## Drosophila melanogaster Very long chain fatty acid elongase 6 (Baldspot)

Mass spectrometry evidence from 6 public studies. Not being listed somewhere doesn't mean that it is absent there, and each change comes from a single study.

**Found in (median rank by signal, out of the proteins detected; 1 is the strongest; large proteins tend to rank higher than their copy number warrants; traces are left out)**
prepupa  no. 1500 of 6900 (1 study)
S2R+ cells  no. 2800 of 4300 (1 study)
testis  no. 3800 of 5700 (1 study)

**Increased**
P. entomophila infection (16 h) vs uninfected — dissected guts of adult female Drosophila melanogaster — 1.7-fold (n=5)
Lsp2 knockdown vs control — Drosophila melanogaster prepupae — 1.8-fold (n=6)

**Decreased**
POLγ exonuclease-deficient mtDNA mutator vs tamas wild-type control — fat body of third instar Drosophila melanogaster larvae — 2.3-fold (n=4)

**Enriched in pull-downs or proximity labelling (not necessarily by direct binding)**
Nanos-GFP pull-down vs GFP alone — anti-GFP pull-downs from ovaries of transgenic Drosophila melanogaster flies — quantified only in Nanos (n=3)